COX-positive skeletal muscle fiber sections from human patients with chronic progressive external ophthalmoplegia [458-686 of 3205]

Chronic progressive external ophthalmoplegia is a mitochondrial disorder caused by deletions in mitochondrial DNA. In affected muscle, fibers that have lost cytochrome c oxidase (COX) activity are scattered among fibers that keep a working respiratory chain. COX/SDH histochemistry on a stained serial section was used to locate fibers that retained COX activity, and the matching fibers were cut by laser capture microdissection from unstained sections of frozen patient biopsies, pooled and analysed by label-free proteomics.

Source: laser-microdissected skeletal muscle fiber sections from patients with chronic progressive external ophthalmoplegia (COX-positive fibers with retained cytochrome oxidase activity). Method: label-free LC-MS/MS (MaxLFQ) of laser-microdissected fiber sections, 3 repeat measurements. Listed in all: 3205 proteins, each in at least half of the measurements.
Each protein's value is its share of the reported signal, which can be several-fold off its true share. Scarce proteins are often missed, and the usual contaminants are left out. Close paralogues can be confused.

- NDUFA8 NADH dehydrogenase [ubiquinone] 1 alpha subcomplex subunit 8  49 ppm
- SYNPO2L Synaptopodin 2-like protein  48 ppm
- GSTM1 Glutathione S-transferase Mu 1  48 ppm
- HIBCH 3-hydroxyisobutyryl-CoA hydrolase, mitochondrial  48 ppm
- NACA Nascent polypeptide-associated complex subunit alpha, muscle-specific form  47 ppm
- RPTOR Regulatory-associated protein of mTOR  47 ppm, detected in 2 of 3
- FRMD6 FERM domain-containing protein 6  47 ppm
- NDUFA10 NADH dehydrogenase [ubiquinone] 1 alpha subcomplex subunit 10, mitochondrial  47 ppm
- CCT3 T-complex protein 1 subunit gamma  47 ppm
- MACROH2A1 Core histone macro-H2A.1  46 ppm
- UBE2V1 Ubiquitin-conjugating enzyme E2 variant 1  46 ppm
- MT-CYB Cytochrome b  46 ppm
- MYLK2 Myosin light chain kinase 2, skeletal/cardiac muscle  45 ppm
- COL4A2 Collagen alpha-2(IV) chain  45 ppm
- RPS3 Small ribosomal subunit protein uS3  45 ppm
- MGST3 Glutathione S-transferase 3, mitochondrial  45 ppm
- DAG1 Dystroglycan 1  45 ppm
- COG7 Conserved oligomeric Golgi complex subunit 7  45 ppm
- NDUFS6 NADH dehydrogenase [ubiquinone] iron-sulfur protein 6, mitochondrial  45 ppm
- NDUFA4 Cytochrome c oxidase subunit NDUFA4  45 ppm
- CRTAP Cartilage-associated protein  44 ppm, detected in 2 of 3
- QARS1 Glutamine--tRNA ligase  44 ppm
- SAMM50 Sorting and assembly machinery component 50 homolog  44 ppm
- TUBB2B Tubulin beta-2B chain  44 ppm
- RPL12 Large ribosomal subunit protein uL11  44 ppm
- MRPL48 Large ribosomal subunit protein mL48  43 ppm, detected in 2 of 3
- LRRC20 Leucine-rich repeat-containing protein 20  43 ppm
- RPSA Small ribosomal subunit protein uS2  43 ppm
- AK2 Adenylate kinase 2, mitochondrial  42 ppm
- ADSL Adenylosuccinate lyase  42 ppm
- TWF2 Twinfilin-2  42 ppm
- OLA1 Obg-like ATPase 1  42 ppm
- PHPT1 14 kDa phosphohistidine phosphatase  42 ppm
- MPI Mannose-6-phosphate isomerase  41 ppm
- ZZEF1 Zinc finger ZZ-type and EF-hand domain-containing protein 1  41 ppm
- NID1 Nidogen-1  41 ppm
- ETFDH Electron transfer flavoprotein-ubiquinone oxidoreductase, mitochondrial  41 ppm
- RPLP2 Large ribosomal subunit protein P2  41 ppm
- PIN1 Peptidyl-prolyl cis-trans isomerase NIMA-interacting 1  41 ppm
- MSN Moesin  41 ppm
- ADH5 Alcohol dehydrogenase class-3  40 ppm
- MTA2 Metastasis-associated protein MTA2  40 ppm
- CDK5RAP3 CDK5 regulatory subunit-associated protein 3  40 ppm, detected in 2 of 3
- RUFY1 RUN and FYVE domain-containing protein 1  40 ppm, detected in 2 of 3
- HIBADH 3-hydroxyisobutyrate dehydrogenase, mitochondrial  40 ppm
- TCAP Telethonin  40 ppm
- MAPK12 Mitogen-activated protein kinase 12  40 ppm
- GANAB Neutral alpha-glucosidase AB  40 ppm
- NUP85 Nuclear pore complex protein Nup85  40 ppm
- UBE2L3 Ubiquitin-conjugating enzyme E2 L3  40 ppm
- CFL1 Cofilin-1  39 ppm
- SERPINB6 Serpin B6  39 ppm
- TUBB Tubulin beta chain  39 ppm
- CTSD Cathepsin D  39 ppm
- ALDH6A1 Methylmalonate-semialdehyde/malonate-semialdehyde dehydrogenase [acylating], mitochondrial  38 ppm, detected in 2 of 3
- ACTN4 Alpha-actinin-4  38 ppm
- SPDL1 Protein Spindly  38 ppm
- C1QBP Complement component 1 Q subcomponent-binding protein, mitochondrial  38 ppm
- ACADS Short-chain specific acyl-CoA dehydrogenase, mitochondrial  37 ppm
- NBAS NBAS subunit of NRZ tethering complex  37 ppm
- EIF4A2 Eukaryotic initiation factor 4A-II  37 ppm
- GALM Galactose mutarotase  37 ppm, detected in 2 of 3
- COQ5 2-methoxy-6-polyprenyl-1,4-benzoquinol methylase, mitochondrial  37 ppm
- PGM5 Phosphoglucomutase-like protein 5  37 ppm
- MYO9A Unconventional myosin-IXa  36 ppm, detected in 2 of 3
- LAMC1 Laminin subunit gamma-1  36 ppm
- HCFC1 Host cell factor 1  36 ppm
- COL4A1 Collagen alpha-1(IV) chain  36 ppm
- GSTM3 Glutathione S-transferase Mu 3  36 ppm
- PDE4D 3',5'-cyclic-AMP phosphodiesterase 4D  36 ppm
- SPTBN1 Spectrin beta chain, non-erythrocytic 1  36 ppm
- NDUFB5 NADH dehydrogenase [ubiquinone] 1 beta subcomplex subunit 5, mitochondrial  36 ppm
- MT-CO1 Cytochrome c oxidase subunit 1  36 ppm
- NAAA N-acylethanolamine-hydrolyzing acid amidase  36 ppm, detected in 2 of 3
- H1-0 Histone H1.0  36 ppm
- MSTO1 Protein misato homolog 1  35 ppm, detected in 2 of 3
- NDUFB1 NADH dehydrogenase [ubiquinone] 1 beta subcomplex subunit 1  35 ppm
- RPS20 Small ribosomal subunit protein uS10  35 ppm
- LRPPRC Leucine-rich PPR motif-containing protein, mitochondrial  35 ppm
- VAPB Vesicle-associated membrane protein-associated protein B/C  35 ppm
- ATP6V0A1 V-type proton ATPase 116 kDa subunit a 1  35 ppm
- KPNB1 Importin subunit beta-1  35 ppm
- SFN 14-3-3 protein sigma  34 ppm, detected in 2 of 3
- CALR Calreticulin  34 ppm
- PHKB Phosphorylase b kinase regulatory subunit beta  34 ppm
- AKAP8L A-kinase anchor protein 8-like  34 ppm
- HSD17B10 3-hydroxyacyl-CoA dehydrogenase type-2  33 ppm
- NT5C3A Cytosolic 5'-nucleotidase 3A  33 ppm
- TMED9 Transmembrane emp24 domain-containing protein 9  33 ppm
- MYPN Myopalladin  33 ppm
- HSPA4 Heat shock 70 kDa protein 4  33 ppm
- FHOD1 FH1/FH2 domain-containing protein 1  33 ppm
- AMY2A/AMY2B Pancreatic alpha-amylase  33 ppm, detected in 2 of 3
- NDUFV2 NADH dehydrogenase [ubiquinone] flavoprotein 2, mitochondrial  33 ppm
- ACTR1A Alpha-centractin  33 ppm
- MIF Macrophage migration inhibitory factor  33 ppm
- DUSP3 Dual specificity protein phosphatase 3  32 ppm
- TIMP1 Metalloproteinase inhibitor 1  32 ppm, detected in 2 of 3
- RPS18 Small ribosomal subunit protein uS13  32 ppm
- HMGB1/HMGB1P1 High mobility group protein B1  32 ppm
- DARS1 Aspartate--tRNA ligase, cytoplasmic  32 ppm
- UBE4B Ubiquitin conjugation factor E4 B  32 ppm, detected in 2 of 3
- GLRX Glutaredoxin-1  32 ppm
- ADPRHL1 Inactive ADP-ribosyltransferase ARH2  32 ppm
- S100A13 Protein S100-A13  32 ppm
- ANXA11 Annexin A11  32 ppm
- TRIP12 E3 ubiquitin-protein ligase TRIP12  32 ppm, detected in 2 of 3
- SMTNL1 Smoothelin-like protein 1  31 ppm
- ECHS1 Enoyl-CoA hydratase, mitochondrial  31 ppm
- CCT6A T-complex protein 1 subunit zeta  31 ppm
- PDLIM1 PDZ and LIM domain protein 1  31 ppm
- LTA4H Leukotriene A-4 hydrolase  31 ppm
- FAM162A Protein FAM162A  31 ppm
- NDUFB4 NADH dehydrogenase [ubiquinone] 1 beta subcomplex subunit 4  31 ppm
- CRYBG3 Very large A-kinase anchor protein  31 ppm
- CAB39 Calcium-binding protein 39  31 ppm
- NCL Nucleolin  31 ppm
- TBRG4 FAST kinase domain-containing protein 4  31 ppm
- MT-ND4 NADH-ubiquinone oxidoreductase chain 4  31 ppm
- PURA Transcriptional activator protein Pur-alpha  31 ppm, detected in 2 of 3
- NDUFB3 NADH dehydrogenase [ubiquinone] 1 beta subcomplex subunit 3  31 ppm
- MOCS3 Adenylyltransferase and sulfurtransferase MOCS3  30 ppm, detected in 2 of 3
- RBM24/RBM38 RNA-binding protein 24  30 ppm, detected in 2 of 3
- NT5C1A Cytosolic 5'-nucleotidase 1A  30 ppm
- SPTLC2 Serine palmitoyltransferase 2  30 ppm
- MYL6 Myosin light polypeptide 6  30 ppm
- SAR1A Small COPII coat GTPase SAR1A  30 ppm
- OPA1 Dynamin-like GTPase OPA1, mitochondrial  30 ppm
- PHKG1 Phosphorylase b kinase gamma catalytic chain, skeletal muscle/heart isoform  30 ppm
- KYAT3 Kynurenine--oxoglutarate transaminase 3  29 ppm, detected in 2 of 3
- PPP1CA Serine/threonine-protein phosphatase PP1-alpha catalytic subunit  29 ppm
- ADH1B All-trans-retinol dehydrogenase [NAD(+)] ADH1B  29 ppm
- CPT2 Carnitine O-palmitoyltransferase 2, mitochondrial  29 ppm
- MDC1 Mediator of DNA damage checkpoint protein 1  29 ppm
- RPN1 Dolichyl-diphosphooligosaccharide--protein glycosyltransferase subunit 1  29 ppm
- DCTN2 Dynactin subunit 2  29 ppm
- XYLT1 Xylosyltransferase 1  29 ppm, detected in 2 of 3
- CCT4 T-complex protein 1 subunit delta  29 ppm
- LMNB2 Lamin-B2  29 ppm
- DPYSL3 Dihydropyrimidinase-related protein 3  29 ppm
- TRMT5 tRNA (guanine(37)-N(1))-methyltransferase  29 ppm, detected in 2 of 3
- SERPINA12 Serpin A12  29 ppm
- H3-7 Histone H3-7  29 ppm
- PSMA3 Proteasome subunit alpha type-3  29 ppm
- CCDC137 Coiled-coil domain-containing protein 137  28 ppm
- HECTD4 Probable E3 ubiquitin-protein ligase HECTD4  28 ppm
- GNB2 Guanine nucleotide-binding protein G(I)/G(S)/G(T) subunit beta-2  28 ppm
- TMEM214 Transmembrane protein 214  28 ppm
- APEH Acylamino-acid-releasing enzyme  28 ppm
- IGHG2 Immunoglobulin heavy constant gamma 2  28 ppm
- ZC3H4 Zinc finger CCCH domain-containing protein 4  28 ppm, detected in 2 of 3
- ALDH4A1 Delta-1-pyrroline-5-carboxylate dehydrogenase, mitochondrial  28 ppm
- YBX3 Y-box-binding protein 3  28 ppm
- TIMM29 Mitochondrial import inner membrane translocase subunit Tim29  28 ppm, detected in 2 of 3
- RPLP0/RPLP0P6 Large ribosomal subunit protein uL10  28 ppm
- CAMK2B Calcium/calmodulin-dependent protein kinase type II subunit beta  28 ppm
- TSSK1B Testis-specific serine/threonine-protein kinase 1  28 ppm
- PSMD2 26S proteasome non-ATPase regulatory subunit 2  28 ppm
- APAF1 Apoptotic protease-activating factor 1  28 ppm, detected in 2 of 3
- DNMBP Dynamin-binding protein  28 ppm
- MYLK Myosin light chain kinase, smooth muscle  27 ppm
- QDPR Dihydropteridine reductase  27 ppm
- ECI2 Enoyl-CoA delta isomerase 2  27 ppm
- NDUFA2 NADH dehydrogenase [ubiquinone] 1 alpha subcomplex subunit 2  27 ppm
- FEZ2 Fasciculation and elongation protein zeta-2  27 ppm, detected in 2 of 3
- HPX Hemopexin  27 ppm
- CHCHD3 MICOS complex subunit MIC19  27 ppm
- PSMB2 Proteasome subunit beta type-2  27 ppm
- NID2 Nidogen-2  27 ppm
- SMAD5 Mothers against decapentaplegic homolog 5  27 ppm
- DDX1 ATP-dependent RNA helicase DDX1  27 ppm
- UQCRB Cytochrome b-c1 complex subunit 7  27 ppm
- LMOD3 Leiomodin-3  27 ppm
- CLTC Clathrin heavy chain 1  27 ppm
- IDH1 Isocitrate dehydrogenase [NADP] cytoplasmic  27 ppm
- PRKDC DNA-dependent protein kinase catalytic subunit  27 ppm
- CCT7 T-complex protein 1 subunit eta  27 ppm
- GPT Alanine aminotransferase 1  26 ppm
- CORO6 Coronin-6  26 ppm
- DNAJC9 DnaJ homolog subfamily C member 9  26 ppm, detected in 2 of 3
- TADA3 Transcriptional adapter 3  26 ppm, detected in 2 of 3
- TANC2 Protein TANC2  26 ppm, detected in 2 of 3
- BICD1 Protein bicaudal D homolog 1  26 ppm, detected in 2 of 3
- COX6B1 Cytochrome c oxidase subunit 6B1  26 ppm
- ECH1 Delta(3,5)-Delta(2,4)-dienoyl-CoA isomerase, mitochondrial  26 ppm
- STMN1 Stathmin  26 ppm
- ACO1 Cytoplasmic aconitate hydratase  26 ppm
- FKBP1A Peptidyl-prolyl cis-trans isomerase FKBP1A  26 ppm, detected in 2 of 3
- SVIL Supervillin  26 ppm
- RGS10 Regulator of G-protein signaling 10  26 ppm, detected in 2 of 3
- PIK3CA Phosphatidylinositol 4,5-bisphosphate 3-kinase catalytic subunit alpha isoform  26 ppm
- YWHAB 14-3-3 protein beta/alpha  26 ppm, detected in 2 of 3
- RPL7 Large ribosomal subunit protein uL30  25 ppm
- DDX39B Spliceosome RNA helicase DDX39B  25 ppm
- BBS4 BBSome complex member BBS4  25 ppm
- PVALB Parvalbumin alpha  25 ppm
- SORCS2 VPS10 domain-containing receptor SorCS2  25 ppm, detected in 2 of 3
- ALDH9A1 4-trimethylaminobutyraldehyde dehydrogenase  25 ppm
- CTBP1 C-terminal-binding protein 1  25 ppm, detected in 2 of 3
- ST13/ST13P5/ST13P4 Hsc70-interacting protein  25 ppm
- MTCH2 Mitochondrial carrier homolog 2  25 ppm
- SCLT1 Sodium channel and clathrin linker 1  25 ppm, detected in 2 of 3
- TMEM11 Transmembrane protein 11, mitochondrial  25 ppm
- PSMA4 Proteasome subunit alpha type-4  25 ppm
- OGN Mimecan  25 ppm
- DOCK10 Dedicator of cytokinesis protein 10  25 ppm
- AK3 GTP:AMP phosphotransferase AK3, mitochondrial  25 ppm
- CBR1 Carbonyl reductase [NADPH] 1  25 ppm
- RPS4X Small ribosomal subunit protein eS4, X isoform  24 ppm
- NSL1 Kinetochore-associated protein NSL1 homolog  24 ppm
- SAR1B Small COPII coat GTPase SAR1B  24 ppm
- AP4E1 AP-4 complex subunit epsilon-1  24 ppm
- CDH13 Cadherin-13  24 ppm
- IDH3A Isocitrate dehydrogenase [NAD] subunit alpha, mitochondrial  24 ppm
- DOCK6 Dedicator of cytokinesis protein 6  24 ppm, detected in 2 of 3
- SLC25A20 Mitochondrial carnitine/acylcarnitine carrier protein  24 ppm
- PGAM1 Phosphoglycerate mutase 1  24 ppm
- IDH3B Isocitrate dehydrogenase [NAD] subunit beta, mitochondrial  24 ppm
- ZBTB38 Zinc finger and BTB domain-containing protein 38  24 ppm, detected in 2 of 3
- ZG16B Pancreatic adenocarcinoma up-regulated factor  24 ppm
- HDAC6 Protein deacetylase HDAC6  24 ppm
- HNRNPH1 Heterogeneous nuclear ribonucleoprotein H  24 ppm
- PCYOX1 Prenylcysteine oxidase 1  23 ppm
- S100A4 Protein S100-A4  23 ppm
- CAND2 Cullin-associated NEDD8-dissociated protein 2  23 ppm
- GC Vitamin D-binding protein  23 ppm
- IMPA2 Inositol monophosphatase 2  23 ppm
- MCU Calcium uniporter protein, mitochondrial  23 ppm
- WARS1 Tryptophan--tRNA ligase, cytoplasmic  23 ppm